**Canis lupus PPIB Peptidyl-prolyl cis-trans isomerase**

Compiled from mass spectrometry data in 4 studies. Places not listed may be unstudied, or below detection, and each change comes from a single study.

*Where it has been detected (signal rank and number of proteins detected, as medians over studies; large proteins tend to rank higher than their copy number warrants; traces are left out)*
  endothelial colony-forming cells — rank 96 of 7200 (1 study)
  bone — rank 22 of 110 (1 study)

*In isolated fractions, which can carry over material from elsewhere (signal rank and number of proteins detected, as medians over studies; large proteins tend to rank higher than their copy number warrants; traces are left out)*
  adipose-derived mesenchymal stem cells, culture medium — rank 48 of 580 (2 studies, 39 to 58)